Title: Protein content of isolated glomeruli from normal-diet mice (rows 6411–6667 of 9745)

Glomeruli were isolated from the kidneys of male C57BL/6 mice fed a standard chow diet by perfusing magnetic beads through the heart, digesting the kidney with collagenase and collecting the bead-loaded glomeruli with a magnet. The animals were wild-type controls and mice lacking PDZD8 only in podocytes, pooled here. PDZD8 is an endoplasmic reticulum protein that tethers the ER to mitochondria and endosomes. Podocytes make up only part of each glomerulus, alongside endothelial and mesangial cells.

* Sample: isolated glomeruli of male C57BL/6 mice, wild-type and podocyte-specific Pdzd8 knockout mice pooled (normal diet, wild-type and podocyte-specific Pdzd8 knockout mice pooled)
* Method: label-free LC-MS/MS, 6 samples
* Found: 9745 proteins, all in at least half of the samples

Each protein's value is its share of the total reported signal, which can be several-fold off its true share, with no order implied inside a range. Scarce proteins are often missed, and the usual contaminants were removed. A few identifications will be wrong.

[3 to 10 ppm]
* 2410002F23Rik – RIKEN cDNA 2410002F23 gene
* Abcc3 – ATP-binding cassette sub-family C member 3
* Abcc5 – ATP-binding cassette sub-family C member 5
* Acap3 – ArfGAP with coiled-coil, ankyrin repeat and PH domains 3
* Acat2 – Acetyl-CoA acetyltransferase, cytosolic
* Acot1 – Acyl-coenzyme A thioesterase 1
* Aff4 – AF4/FMR2 family member 4
* Ahi1 – Jouberin
* Akr1c13 – Aldo-keto reductase family 1 member C13
* Aldh1a1 – Aldehyde dehydrogenase 1A1
* Alg11 – GDP-Man:Man(3)GlcNAc(2)-PP-Dol alpha-1,2-mannosyltransferase
* Alg3 – Dol-P-Man:Man(5)GlcNAc(2)-PP-Dol alpha-1,3-mannosyltransferase
* Ankrd46 – Ankyrin repeat domain-containing protein 46
* Antkmt – Adenine nucleotide translocase lysine N-methyltransferase
* Antxr2 – Anthrax toxin receptor 2
* Ar – Androgen receptor
* Arl4d – ADP-ribosylation factor-like protein 4D
* Arl6ip6 – ADP-ribosylation factor-like protein 6-interacting protein 6
* Arsk – Arylsulfatase K
* Atg13 – Autophagy-related protein 13
* Atp2a1 – Sarcoplasmic/endoplasmic reticulum calcium ATPase 1
* Atxn7l3b – Ataxin-7-like protein 3B
* Bbs9 – Protein PTHB1
* Bend3 – BEN domain-containing protein 3
* Bin2 – Bridging integrator 2
* Brms1l – Breast cancer metastasis-suppressor 1-like protein
* Btrc – F-box/WD repeat-containing protein 1A
* Ca4 – Carbonic anhydrase 4
* Cacul1 – CDK2-associated and cullin domain-containing protein 1
* Calhm2 – Calcium homeostasis modulator protein 2
* Ccdc97 – Coiled-coil domain-containing protein 97
* Ccnd1 – G1/S-specific cyclin-D1
* Cdc5l – Cell division cycle 5-like protein
* Cdh2 – Cadherin-2
* Cdk12 – Cyclin-dependent kinase 12
* Cdk2 – Cyclin-dependent kinase 2
* Cdk2ap1 – Cyclin-dependent kinase 2-associated protein 1
* Cenpu – Centromere protein U
* Cep170b – Centrosomal protein of 170 kDa protein B
* Cep68 – Centrosomal protein of 68 kDa
* Cetn1 – Centrin-1
* Cfhr2 – Complement factor H-related 2
* Ciao2a – Cytosolic iron-sulfur assembly component 2A
* Cmah – Cytidine monophosphate-N-acetylneuraminic acid hydroxylase
* Cmtm4 – CKLF-like MARVEL transmembrane domain-containing protein 4
* Cnbp – CCHC-type zinc finger nucleic acid binding protein
* Cnot8 – CCR4-NOT transcription complex subunit 8
* Cntrob – Centrobin
* Colec12 – Collectin-12
* Coq4 – Ubiquinone biosynthesis protein COQ4 homolog, mitochondrial
* Cstpp1 – Centriolar satellite-associated tubulin polyglutamylase complex regulator 1
* Ctso – Cathepsin O
* Cuedc2 – CUE domain-containing protein 2
* Cyp2a5 – Cytochrome P450 2A5
* D3Ertd751e – UPF0462 protein C4orf33 homolog
* Daglb – Diacylglycerol lipase-beta
* Dcp1b – mRNA-decapping enzyme 1B
* Ddx49 – Probable ATP-dependent RNA helicase DDX49
* Ddx54 – ATP-dependent RNA helicase DDX54
* Dedd – Death effector domain-containing protein
* Dgat1 – Diacylglycerol O-acyltransferase 1
* Dhx32 – Putative pre-mRNA-splicing factor ATP-dependent RNA helicase DHX32
* Drosha – Ribonuclease 3
* Dus2 – tRNA-dihydrouridine(20) synthase [NAD(P)+]-like
* Dxo – Decapping and exoribonuclease protein
* Efemp2 – EGF-containing fibulin-like extracellular matrix protein 2
* Eif4e3 – Eukaryotic translation initiation factor 4E type 3
* Elac1 – Zinc phosphodiesterase ELAC protein 1
* Elane – Neutrophil elastase
* Elf1 – ETS-related transcription factor Elf-1
* Elp6 – Elongator complex protein 6
* Enpp3 – Ectonucleotide pyrophosphatase/phosphodiesterase family member 3
* Epg5 – Ectopic P granules protein 5 homolog
* Eral1 – GTPase Era, mitochondrial
* Etnk1 – Ethanolamine kinase 1
* Exosc3 – Exosome complex component RRP40
* Exosc5 – Exosome complex component RRP46
* Faah – Fatty-acid amide hydrolase 1
* Fam135a – Protein FAM135A
* Fam13c – Protein FAM13C
* Fam210b – Protein FAM210B, mitochondrial
* Fbh1 – F-box DNA helicase 1
* Fbxl4 – F-box/LRR-repeat protein 4
* Fbxo9 – F-box only protein 9
* Fgf2 – Fibroblast growth factor 2
* Fgfr2 – Fibroblast growth factor receptor 2
* Fhip1a – FHF complex subunit HOOK-interacting protein 1A
* Fn3k – Fructosamine-3-kinase
* Foxj3 – Forkhead box protein J3
* Foxo1 – Forkhead box protein O1
* Foxred1 – FAD-dependent oxidoreductase domain-containing protein 1
* Fra10ac1 – Protein FRA10AC1 homolog
* Gc – Vitamin D-binding protein
* Gja4 – Gap junction alpha-4 protein
* Gpatch8 – G patch domain-containing protein 8
* Gpr89 – Golgi pH regulator
* Haus5 – HAUS augmin-like complex subunit 5
* Hgh1 – Protein HGH1 homolog
* Ifi30 – Gamma-interferon-inducible lysosomal thiol reductase
* Igfals – Insulin-like growth factor-binding protein complex acid labile subunit
* Igkv5-39 – Immunoglobulin kappa variable 5-39
* Il6ra – Interleukin-6 receptor subunit alpha
* Kct2 – Keratinocyte-associated transmembrane protein 2
* Kdm3a – Lysine-specific demethylase 3A
* Kiaa1671 – Uncharacterized protein KIAA1671
* Klhl26 – Kelch-like protein 26
* Klhl36 – Kelch-like protein 36
* Kmt2e – Inactive histone-lysine N-methyltransferase 2E
* L3mbtl2 – Lethal(3)malignant brain tumor-like protein 2
* L3mbtl3 – Lethal(3)malignant brain tumor-like protein 3
* Lamc3 – Laminin subunit gamma-3
* Lcn2 – Neutrophil gelatinase-associated lipocalin
* Limk2 – LIM domain kinase 2
* Lix1l – LIX1-like protein
* Lpgat1 – Acyl-CoA:lysophosphatidylglycerol acyltransferase 1
* Lrrc75a – Leucine-rich repeat-containing protein 75A
* Lrrc8d – Volume-regulated anion channel subunit LRRC8D
* Mad2l1bp – MAD2L1-binding protein
* Maged1 – Melanoma-associated antigen D1
* Map3k2 – Mitogen-activated protein kinase kinase kinase 2
* Mapda – N6-Methyl-AMP deaminase
* Mapk11 – Mitogen-activated protein kinase 11
* Mark1 – Serine/threonine-protein kinase MARK1
* Mblac1 – Metallo-beta-lactamase domain-containing protein 1
* Mettl14 – N(6)-adenosine-methyltransferase non-catalytic subunit METTL14
* Mfap2 – Microfibrillar-associated protein 2
* Mrpl32 – Large ribosomal subunit protein bL32m
* Mrpl54 – Large ribosomal subunit protein mL54
* Mrps16 – Small ribosomal subunit protein bS16m
* Msmo1 – Methylsterol monooxygenase 1
* Mtx3 – Metaxin
* Myo1f – Unconventional myosin-If
* N4bp2l2 – NEDD4-binding protein 2-like 2
* Naa80 – N-alpha-acetyltransferase 80
* Nadk – NAD kinase
* Ndufaf5 – Arginine-hydroxylase NDUFAF5, mitochondrial
* Nemp1 – Nuclear envelope integral membrane protein 1
* Nfatc2ip – NFATC2-interacting protein
* Nhp2 – H/ACA ribonucleoprotein complex subunit 2
* Ninj1 – Ninjurin-1
* Nle1 – Notchless protein homolog 1
* Nol10 – Nucleolar protein 10
* Nol6 – Nucleolar protein 6
* Nova2 – RNA-binding protein Nova-2
* Npc1 – NPC intracellular cholesterol transporter 1
* Nr1d1 – Nuclear receptor subfamily 1 group D member 1
* Nsmaf – Protein FAN
* Nsmce4a – Non-structural maintenance of chromosomes element 4
* Nsun5 – 28S rRNA (cytosine-C(5))-methyltransferase
* Nthl1 – Endonuclease III-like protein 1
* Ofd1 – Centriole and centriolar satellite protein OFD1
* Ogdhl – Oxoglutarate dehydrogenase (succinyl-transferring)
* Oxnad1 – Oxidoreductase NAD-binding domain-containing protein 1
* Pcnx3 – Pecanex-like protein 3
* Peli2 – E3 ubiquitin-protein ligase pellino homolog 2
* Pex3 – Peroxisomal biogenesis factor 3
* Phka1 – Phosphorylase b kinase regulatory subunit alpha, skeletal muscle isoform
* Pibf1 – Progesterone immunomodulatory-binding factor 1
* Pja1 – E3 ubiquitin-protein ligase Praja-1
* Plek – Pleckstrin
* Pmvk – Phosphomevalonate kinase
* Pnpla7 – Patatin-like phospholipase domain-containing protein 7
* Pole3 – DNA polymerase epsilon subunit 3
* Polr1d – DNA-directed RNA polymerases I and III subunit RPAC2
* Polr3k – DNA-directed RNA polymerase III subunit RPC10
* Ppfia2 – Liprin-alpha-2
* Prkrip1 – PRKR-interacting protein 1
* Prmt9 – Protein arginine N-methyltransferase 9
* Prpf18 – Pre-mRNA-splicing factor 18
* Prr5 – Proline-rich protein 5
* Ptcd1 – Pentatricopeptide repeat-containing protein 1, mitochondrial
* Ptpn3 – Tyrosine-protein phosphatase non-receptor type 3
* Pyroxd1 – Pyridine nucleotide-disulfide oxidoreductase domain-containing protein 1
* Q3TQI7 – Splicing factor C9orf78 homolog
* Q8VE95 – UPF0598 protein C8orf82 homolog
* Q9CQ90 – Uncharacterized protein C9orf85 homolog
* Q9CWU4 – UPF0690 protein C1orf52 homolog
* R3hcc1 – R3H and coiled-coil domain-containing protein 1
* Rab19 – Ras-related protein Rab-19
* Rab32 – Ras-related protein Rab-32
* Rab8a – Ras-related protein Rab-8A
* Ranbp6 – Ran-binding protein 6
* Rapgef5 – Rap guanine nucleotide exchange factor 5
* Rb1 – Retinoblastoma-associated protein
* Rdh10 – Retinol dehydrogenase 10
* Rft1 – Man(5)GlcNAc(2)-PP-dolichol translocation protein RFT1
* Rfx5 – DNA-binding protein Rfx5
* Ric8b – Chaperone Ric-8B
* Rnd3 – Rho-related GTP-binding protein RhoE
* Rpap2 – Putative RNA polymerase II subunit B1 CTD phosphatase Rpap2
* Rpl37a – Large ribosomal subunit protein eL43
* Rsad2 – S-adenosylmethionine-dependent nucleotide dehydratase RSAD2
* Rttn – Rotatin
* Sdsl – Serine dehydratase-like
* Serpina1b – Alpha-1-antitrypsin 1-2
* Sfrp2 – Secreted frizzled-related protein 2
* Slc23a1 – Solute carrier family 23 member 1
* Slc23a2 – Solute carrier family 23 member 2
* Slc30a6 – Zinc transporter 6
* Slc35b1 – Solute carrier family 35 member B1
* Slc38a7 – Sodium-coupled neutral amino acid transporter 7
* Slc5a3 – Sodium/myo-inositol cotransporter
* Smad1 – Mothers against decapentaplegic homolog 1
* Smim11 – Small integral membrane protein 11
* Smim12 – Small integral membrane protein 12
* Smpd1 – Sphingomyelin phosphodiesterase
* Sms – Spermine synthase
* Sox17 – Transcription factor SOX-17
* Srr – Serine racemase
* Sting1 – Stimulator of interferon genes protein
* Stk16 – Serine/threonine-protein kinase 16
* Supt3 – SPT3, SAGA and STAGA complex component
* Tada3 – Transcriptional adapter 3
* Taf6l – TAF6-like RNA polymerase II p300/CBP-associated factor-associated factor 65 kDa subunit 6L
* Taf9b – Transcription initiation factor TFIID subunit 9B
* Tango6 – Transport and Golgi organization protein 6 homolog
* Tcf20 – Transcription factor 20
* Thap11 – THAP domain-containing protein 11
* Timm29 – Mitochondrial import inner membrane translocase subunit Tim29
* Tlk1 – Serine/threonine-protein kinase tousled-like 1
* Tlr4 – Toll-like receptor 4
* Tmbim6 – Bax inhibitor 1
* Tmcc2 – Transmembrane and coiled-coil domains protein 2
* Tmem129 – E3 ubiquitin-protein ligase TM129
* Tmem135 – Transmembrane protein 135
* Tmem161a – Transmembrane protein 161A
* Tmem230 – Transmembrane protein 230
* Tmem26 – Transmembrane protein 26
* Tmem68 – DGAT1/2-independent enzyme synthesizing storage lipids
* Tmem9 – Proton-transporting V-type ATPase complex assembly regulator TMEM9
* Tor2a – Torsin-2A
* Tpgs1 – Tubulin polyglutamylase complex subunit 1
* Triap1 – TP53-regulated inhibitor of apoptosis 1
* Trpc4 – Short transient receptor potential channel 4
* Tsc22d2 – TSC22 domain family protein 2
* Ttc5 – Tetratricopeptide repeat protein 5
* Ttf2 – Transcription termination factor 2
* Ttpal – Alpha-tocopherol transfer protein-like
* Tubb4a – Tubulin beta-4A chain
* Tut1 – Speckle targeted PIP5K1A-regulated poly(A) polymerase
* Ubn1 – Ubinuclein-1
* Unc93b1 – Protein unc-93 homolog B1
* Usp20 – Ubiquitin carboxyl-terminal hydrolase 20
* Uxs1 – UDP-glucuronic acid decarboxylase 1
* Vps72 – Vacuolar protein sorting-associated protein 72 homolog
* Wars2 – Tryptophan--tRNA ligase, mitochondrial
* Wbp4 – WW domain-binding protein 4
* Wdr41 – WD repeat-containing protein 41
* Wdr89 – WD repeat-containing protein 89
* Yeats2 – YEATS domain-containing protein 2
* Ypel5 – Protein yippee-like 5
* Zfc3h1 – Zinc finger, C3H1-type-containing
* Zkscan1 – Zinc finger protein with KRAB and SCAN domains 1
* Znf131 – Zinc finger protein 131
* Znf629 – Zinc finger protein 629
* Znf687 – Zinc finger protein 687
* Znf771 – Zinc finger protein 771